**Arabidopsis thaliana RPS4D (Small ribosomal subunit protein eS4x) [Q8VYK6]**

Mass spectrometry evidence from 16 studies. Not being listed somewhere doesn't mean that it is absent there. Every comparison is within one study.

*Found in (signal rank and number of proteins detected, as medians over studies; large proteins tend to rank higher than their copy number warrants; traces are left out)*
* embryo | no. 31 of 1900 (1 study)
* seed | no. 89 of 7800 (1 study)
* seedling (Arabidopsis thaliana with Actinacidiphila bryophytorum) | no. 130 of 2400 (1 study)
* seedling (Arabidopsis thaliana with Actinacidiphila cocklensis) | no. 180 of 2400 (1 study)
* rosette | no. 600 of 4600 (2 studies, 110 to 1100)
* whole plant | no. 770 of 4900 (3 studies, 40 to 2900)
* seedling | no. 1400 of 6000 (6 studies, 150 to 3700)

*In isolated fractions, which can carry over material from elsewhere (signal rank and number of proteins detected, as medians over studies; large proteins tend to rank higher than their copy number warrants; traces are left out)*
* seed, monosomes | no. 45 of 6300 (1 study)
* seed, polysomes | no. 74 of 5300 (1 study)
* leaf, Golgi apparatus | no. 180 of 730 (1 study)

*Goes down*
* Cvi-0 vs Col-0, imbibed seeds, monosomal fraction, in seeds of Arabidopsis thaliana accession Cvi-0 vs seeds of Arabidopsis thaliana accession Col-0: 5.4-fold (n=3)
* Cvi-0 vs Col-0, imbibed seeds, polysomal fraction, in seeds of Arabidopsis thaliana accession Cvi-0 vs seeds of Arabidopsis thaliana accession Col-0: 2.8-fold (n=3)
* nitrogen starvation vs control with nitrogen, in atg7 knockout, in Arabidopsis thaliana plants: 1.7-fold (n=4)

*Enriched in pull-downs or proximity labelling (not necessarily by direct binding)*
* YFP-RH3 pull-down vs untransformed control, Pst DC3000 hrcC- inoculated, in anti-GFP pull-downs from leaves of adult Arabidopsis thaliana plants inoculated with Pseudomonas syringae pv. tomato DC3000 hrcC-: 3.7-fold (n=3)
* YFP-RH3 pull-down vs untransformed control, Pst DC3000 (HopZ1a) inoculated, in anti-GFP pull-downs from leaves of adult Arabidopsis thaliana plants inoculated with Pseudomonas syringae pv. tomato DC3000 (HopZ1a): 3.5-fold (n=3)